BDH2, Uncharacterized protein in Cavia porcellus [A0A286XCW0]

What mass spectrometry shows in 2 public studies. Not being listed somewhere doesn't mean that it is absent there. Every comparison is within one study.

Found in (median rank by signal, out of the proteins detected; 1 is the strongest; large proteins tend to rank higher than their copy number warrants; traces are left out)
cochlea: no. 600 of 1300 (1 study)
retina: no. 2400 of 6600 (1 study)
choroid: no. 3300 of 6700 (1 study)
sclera: no. 3300 of 6100 (1 study)